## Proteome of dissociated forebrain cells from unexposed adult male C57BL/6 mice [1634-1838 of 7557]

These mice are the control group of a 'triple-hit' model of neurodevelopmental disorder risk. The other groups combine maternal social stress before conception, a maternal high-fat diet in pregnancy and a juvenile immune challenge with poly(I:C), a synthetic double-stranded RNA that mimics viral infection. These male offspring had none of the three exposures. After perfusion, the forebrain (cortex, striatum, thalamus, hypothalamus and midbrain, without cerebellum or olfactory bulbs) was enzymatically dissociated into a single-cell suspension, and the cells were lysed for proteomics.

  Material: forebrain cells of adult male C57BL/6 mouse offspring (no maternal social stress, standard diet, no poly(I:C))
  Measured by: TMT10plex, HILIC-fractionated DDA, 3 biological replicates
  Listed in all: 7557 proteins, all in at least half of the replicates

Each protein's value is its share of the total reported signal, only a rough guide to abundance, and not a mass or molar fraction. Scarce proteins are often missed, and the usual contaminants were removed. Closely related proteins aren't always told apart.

gene	accession	protein name	amount (%)
Cert1	Q9EQG9	Ceramide transfer protein	0.016
Nup210	Q9QY81	Nuclear pore membrane glycoprotein 210	0.016
Faf2	Q3TDN2	FAS-associated factor 2	0.016
Daam1	Q8BPM0	Disheveled-associated activator of morphogenesis 1	0.016
Calb1	P12658	Calbindin	0.016
Ganc	Q8BVW0	Neutral alpha-glucosidase C	0.016
Nmral1	Q8K2T1	NmrA-like family domain-containing protein 1	0.016
Rai14	Q9EP71	Ankycorbin	0.016
Tial1	P70318	Nucleolysin TIAR	0.016
Ppm1f	Q8CGA0	Protein phosphatase 1F	0.016
Mapk9	Q9WTU6	Mitogen-activated protein kinase 9	0.015
Erc2	Q6PH08	ERC protein 2	0.015
Gria2	P23819	Glutamate receptor 2	0.015
Agpat3	Q9D517	1-acyl-sn-glycerol-3-phosphate acyltransferase gamma	0.015
Dync1li2	Q6PDL0	Cytoplasmic dynein 1 light intermediate chain 2	0.015
Snrpa1	P57784	U2 small nuclear ribonucleoprotein A'	0.015
Ppm1a	P49443	Protein phosphatase 1A	0.015
Ttc21a	Q8C0S4	Tetratricopeptide repeat protein 21A	0.015
Chd2	E9PZM4	Chromodomain-helicase-DNA-binding protein 2	0.015
Gstm2	P15626	Glutathione S-transferase Mu 2	0.015
Enpp6	Q8BGN3	Glycerophosphocholine cholinephosphodiesterase ENPP6	0.015
Cryzl2	Q3UNZ8	Quinone oxidoreductase-like protein 2	0.015
Gcdh	Q60759	Glutaryl-CoA dehydrogenase, mitochondrial	0.015
Alg2	Q9DBE8	Alpha-1,3/1,6-mannosyltransferase ALG2	0.015
Pex5l	Q8C437	PEX5-related protein	0.015
Eogt	Q8BYW9	EGF domain-specific O-linked N-acetylglucosamine transferase	0.015
Dab2	P98078	Disabled homolog 2	0.015
Metap2	O08663	Methionine aminopeptidase 2	0.015
Rpl31	P62900	Large ribosomal subunit protein eL31	0.015
Clybl	Q8R4N0	Citramalyl-CoA lyase, mitochondrial	0.015
Birc6	O88738	Dual E2 ubiquitin-conjugating enzyme/E3 ubiquitin-protein ligase BIRC6	0.015
Golga4	Q91VW5	Golgin subfamily A member 4	0.015
Exoc8	Q6PGF7	Exocyst complex component 8	0.015
Tsg101	Q61187	Tumor susceptibility gene 101 protein	0.015
Exoc5	Q3TPX4	Exocyst complex component 5	0.015
Dhrs4	Q99LB2	Dehydrogenase/reductase SDR family member 4	0.015
Sec14l2	Q99J08	SEC14-like protein 2	0.015
Edf1	Q9JMG1	Endothelial differentiation-related factor 1	0.015
Npepl1	Q6NSR8	Probable aminopeptidase NPEPL1	0.015
Clic5	Q8BXK9	Chloride intracellular channel protein 5	0.015
Ctss	O70370	Cathepsin S	0.015
Rps20	P60867	Small ribosomal subunit protein uS10	0.015
Tap1	P21958	Antigen peptide transporter 1	0.015
Esam	Q925F2	Endothelial cell-selective adhesion molecule	0.015
Fahd2a	Q3TC72	Oxaloacetate tautomerase Fahd2a, mitochondrial	0.015
Ppp4r3a	Q6P2K6	Serine/threonine-protein phosphatase 4 regulatory subunit 3A	0.015
Slc25a13	Q9QXX4	Electrogenic aspartate/glutamate antiporter SLC25A13, mitochondrial	0.015
Abcb8	Q9CXJ4	Mitochondrial potassium channel ATP-binding subunit	0.015
Ylpm1	Q9R0I7	YLP motif-containing protein 1	0.015
Wasf2	Q8BH43	Actin-binding protein WASF2	0.015
Ppif	Q99KR7	Peptidyl-prolyl cis-trans isomerase F, mitochondrial	0.015
Eif3f	Q9DCH4	Eukaryotic translation initiation factor 3 subunit F	0.015
Rps15a	P62245	Small ribosomal subunit protein uS8	0.015
Osbpl1a	Q91XL9	Oxysterol-binding protein-related protein 1	0.015
Gns	Q8BFR4	N-acetylglucosamine-6-sulfatase	0.015
Xrn2	Q9DBR1	5'-3' exoribonuclease 2	0.015
Dock10	Q8BZN6	Dedicator of cytokinesis protein 10	0.015
Abhd16a	Q9Z1Q2	Phosphatidylserine lipase ABHD16A	0.015
Son	Q9QX47	Protein SON	0.015
Asap1	Q9QWY8	Arf-GAP with SH3 domain, ANK repeat and PH domain-containing protein 1	0.015
Vps26b	Q8C0E2	Vacuolar protein sorting-associated protein 26B	0.015
Cherp	Q8CGZ0	Calcium homeostasis endoplasmic reticulum protein	0.015
Fmo2	Q8K2I3	Dimethylaniline monooxygenase [N-oxide-forming] 2	0.015
Pnpt1	Q8K1R3	Polyribonucleotide nucleotidyltransferase 1, mitochondrial	0.015
Cstf3	Q99LI7	Cleavage stimulation factor subunit 3	0.015
Ccdc88a	Q5SNZ0	Girdin	0.015
Nck1	Q99M51	SH2/SH3 adapter protein Nck1	0.015
Abhd14b	Q8VCR7	Putative protein-lysine deacylase ABHD14B	0.015
Rala	P63321	Ras-related protein Ral-A	0.015
Grm3	Q9QYS2	Metabotropic glutamate receptor 3	0.015
Rph3a	P47708	Rabphilin-3A	0.015
Itsn2	Q9Z0R6	Intersectin-2	0.015
Tbcb	Q9D1E6	Tubulin-folding cofactor B	0.015
Cox5b	P19536	Cytochrome c oxidase subunit 5B, mitochondrial	0.015
Pik3r1	P26450	Phosphatidylinositol 3-kinase regulatory subunit alpha	0.015
Pals1	Q9JLB2	Protein PALS1	0.015
Zc3h18	Q0P678	Zinc finger CCCH domain-containing protein 18	0.015
Clmn	Q8C5W0	Calmin	0.015
Lpcat3	Q91V01	Lysophospholipid acyltransferase 5	0.015
Rnmt	Q9D0L8	mRNA cap guanine-N(7) methyltransferase	0.015
Cfap251	E9Q743	Cilia- and flagella-associated protein 251	0.015
Ppfibp1	Q8C8U0	Liprin-beta-1	0.015
Psma5	Q9Z2U1	Proteasome subunit alpha type-5	0.015
Col1a2	Q01149	Collagen alpha-2(I) chain	0.015
Mink1	Q9JM52	Misshapen-like kinase 1	0.015
Rpl36a	P83882	Large ribosomal subunit protein eL42	0.015
Pygl	Q9ET01	Glycogen phosphorylase, liver form	0.015
Nmt1	O70310	Glycylpeptide N-tetradecanoyltransferase 1	0.015
Rmdn3	Q3UJU9	Regulator of microtubule dynamics protein 3	0.015
Acap2	Q6ZQK5	Arf-GAP with coiled-coil, ANK repeat and PH domain-containing protein 2	0.015
Snrpd2	P62317	Small nuclear ribonucleoprotein Sm D2	0.015
Psme2	P97372	Proteasome activator complex subunit 2	0.015
Hprt1	P00493	Hypoxanthine-guanine phosphoribosyltransferase	0.015
Npl	Q9DCJ9	N-acetylneuraminate lyase	0.015
Larp7	Q05CL8	La-related protein 7	0.015
Arfgef1	G3X9K3	Brefeldin A-inhibited guanine nucleotide-exchange protein 1	0.015
Pdap1	Q3UHX2	28 kDa heat- and acid-stable phosphoprotein	0.015
Scamp1	Q8K021	Secretory carrier-associated membrane protein 1	0.015
Rhoa	Q9QUI0	Transforming protein RhoA	0.015
Ampd2	Q9DBT5	AMP deaminase 2	0.015
Psmb4	P99026	Proteasome subunit beta type-4	0.015
Gnpda1	O88958	Glucosamine-6-phosphate deaminase 1	0.015
Nap1l4	Q78ZA7	Nucleosome assembly protein 1-like 4	0.015
Chdh	Q8BJ64	Choline dehydrogenase, mitochondrial	0.015
Hibadh	Q99L13	3-hydroxyisobutyrate dehydrogenase, mitochondrial	0.015
Nolc1	E9Q5C9	Nucleolar and coiled-body phosphoprotein 1	0.015
Rangap1	P46061	Ran GTPase-activating protein 1	0.015
Purb	O35295	Transcriptional regulator protein Pur-beta	0.015
Gcc2	Q8CHG3	GRIP and coiled-coil domain-containing protein 2	0.015
Ranbp1	P34022	Ran-specific GTPase-activating protein	0.015
Plxna4	Q80UG2	Plexin-A4	0.015
Tmem87a	Q8BXN9	Transmembrane protein 87A	0.015
Lztfl1	Q9JHQ5	Leucine zipper transcription factor-like protein 1	0.015
Qdpr	Q8BVI4	Dihydropteridine reductase	0.015
Enah	Q03173	Protein enabled homolog	0.015
Mtap	Q9CQ65	S-methyl-5'-thioadenosine phosphorylase	0.015
Osbpl8	B9EJ86	Oxysterol-binding protein-related protein 8	0.015
Atp13a1	Q9EPE9	Endoplasmic reticulum transmembrane helix translocase	0.015
Dnpep	Q9Z2W0	Aspartyl aminopeptidase	0.015
Atp6v1d	P57746	V-type proton ATPase subunit D	0.015
Vps35l	Q8BWQ6	VPS35 endosomal protein-sorting factor-like	0.015
Ccdc22	Q9JIG7	Coiled-coil domain-containing protein 22	0.015
Agpat4	Q8K4X7	1-acyl-sn-glycerol-3-phosphate acyltransferase delta	0.015
Hkdc1	Q91W97	Hexokinase HKDC1	0.015
Sh3gl1	Q62419	Endophilin-A2	0.014
Cmpk1	Q9DBP5	UMP-CMP kinase	0.014
Nckap1l	Q8K1X4	Nck-associated protein 1-like	0.014
Kpna1	Q60960	Importin subunit alpha-5	0.014
Tpd52l2	Q9CYZ2	Tumor protein D54	0.014
Sncb	Q91ZZ3	Beta-synuclein	0.014
Ppp3r1	Q63810	Calcineurin subunit B type 1	0.014
Fn3krp	Q8K274	Ketosamine-3-kinase	0.014
Cdc42ep4	Q9JM96	Cdc42 effector protein 4	0.014
Eif3d	O70194	Eukaryotic translation initiation factor 3 subunit D	0.014
Bub3	Q9WVA3	Mitotic checkpoint protein BUB3	0.014
Ccdc6	D3YZP9	Coiled-coil domain-containing protein 6	0.014
G3bp1	P97855	Ras GTPase-activating protein-binding protein 1	0.014
Gdpd1	Q9CRY7	Lysophospholipase D GDPD1	0.014
Specc1	Q5SXY1	Cytospin-B	0.014
Fam177a1	Q8BR63	Protein FAM177A1	0.014
Asap2	Q7SIG6	Arf-GAP with SH3 domain, ANK repeat and PH domain-containing protein 2	0.014
Strn	O55106	Striatin	0.014
Prp4k	Q61136	Serine/threonine-protein kinase PRP4 homolog	0.014
Ccdc40	Q8BI79	Coiled-coil domain-containing protein 40	0.014
Uap1l1	Q3TW96	UDP-N-acetylhexosamine pyrophosphorylase-like protein 1	0.014
Psmd5	Q8BJY1	26S proteasome non-ATPase regulatory subunit 5	0.014
Pon3	Q62087	Serum paraoxonase/lactonase 3	0.014
Vps52	Q8C754	Vacuolar protein sorting-associated protein 52 homolog	0.014
Arfgap1	Q9EPJ9	ADP-ribosylation factor GTPase-activating protein 1	0.014
Ash2l	Q91X20	Set1/Ash2 histone methyltransferase complex subunit ASH2	0.014
Tmed9	Q99KF1	Transmembrane emp24 domain-containing protein 9	0.014
Trrap	Q80YV3	Transformation/transcription domain-associated protein	0.014
Sympk	Q80X82	Symplekin	0.014
Psmc6	P62334	26S proteasome regulatory subunit 10B	0.014
Pir	Q9D711	Pirin	0.014
Nbas	E9Q411	Neuroblastoma amplified sequence	0.014
Ap3m1	Q9JKC8	AP-3 complex subunit mu-1	0.014
Gstm7	Q80W21	Glutathione S-transferase Mu 7	0.014
Bag6	Q9Z1R2	Large proline-rich protein BAG6	0.014
Ncbp1	Q3UYV9	Nuclear cap-binding protein subunit 1	0.014
Tbca	P48428	Tubulin-specific chaperone A	0.014
Eef1a2	P62631	Elongation factor 1-alpha 2	0.014
Rgs6	Q9Z2H2	Regulator of G-protein signaling 6	0.014
Srsf9	Q9D0B0	Serine/arginine-rich splicing factor 9	0.014
H2-D1/H2-L	P01899	H-2 class I histocompatibility antigen, D-B alpha chain	0.014
Fmnl3	Q6ZPF4	Formin-like protein 3	0.014
Dnajb1	Q9QYJ3	DnaJ homolog subfamily B member 1	0.014
Pcna	P17918	Proliferating cell nuclear antigen	0.014
Apoe	P08226	Apolipoprotein E	0.014
Rcn1	Q05186	Reticulocalbin-1	0.014
Cpsf2	O35218	Cleavage and polyadenylation specificity factor subunit 2	0.014
Exoc3	Q6KAR6	Exocyst complex component 3	0.014
Phka1	P18826	Phosphorylase b kinase regulatory subunit alpha, skeletal muscle isoform	0.014
Acyp1	P56376	Acylphosphatase-1	0.014
Fth1	P09528	Ferritin heavy chain	0.014
Cdc23	Q8BGZ4	Cell division cycle protein 23 homolog	0.014
Pabpc4	Q91YZ8	Polyadenylate-binding protein	0.014
Phkb	Q7TSH2	Phosphorylase b kinase regulatory subunit beta	0.014
Fdps	Q920E5	Farnesyl pyrophosphate synthase	0.014
Dhx29	Q6PGC1	ATP-dependent RNA helicase DHX29	0.014
Fnbp1l	Q8K012	Formin-binding protein 1-like	0.014
Ahctf1	Q8CJF7	Protein ELYS	0.014
Efl1	Q8C0D5	Elongation factor-like GTPase 1	0.014
Cdc73	Q8JZM7	Parafibromin	0.014
Dnajb2	Q9QYI5	DnaJ homolog subfamily B member 2	0.014
Gmpr2	Q99L27	GMP reductase 2	0.014
Opcml	Q6DFY2	Opioid binding protein/cell adhesion molecule-like	0.014
Lactb	Q9EP89	Serine beta-lactamase-like protein LACTB, mitochondrial	0.014
Dnajc6	Q80TZ3	Auxilin	0.014
Kdsr	Q6GV12	3-ketodihydrosphingosine reductase	0.014
Vps13a	Q5H8C4	Intermembrane lipid transfer protein VPS13A	0.014
Snap25	P60879	Synaptosomal-associated protein 25	0.014
Rps10	A0A3B2W864		0.014
Ccdc90b	Q8C3X2	Coiled-coil domain-containing protein 90B, mitochondrial	0.014
Parn	Q8VDG3	Poly(A)-specific ribonuclease PARN	0.014
Scamp5	Q9JKD3	Secretory carrier-associated membrane protein 5	0.014
G3bp2	P97379	Ras GTPase-activating protein-binding protein 2	0.014
Nup107	Q8BH74	Nuclear pore complex protein Nup107	0.014
Akt1	P31750	RAC-alpha serine/threonine-protein kinase	0.014
Ace2	Q8R0I0	Angiotensin-converting enzyme 2	0.014
Csad	Q9DBE0	Cysteine sulfinic acid decarboxylase	0.014
Pdcd5	P56812	Programmed cell death protein 5	0.014
Arhgap17	Q3UIA2	Rho GTPase-activating protein 17	0.014
Idh3g	P70404	Isocitrate dehydrogenase [NAD] subunit gamma 1, mitochondrial	0.014
Kyat3	Q71RI9	Kynurenine--oxoglutarate transaminase 3	0.014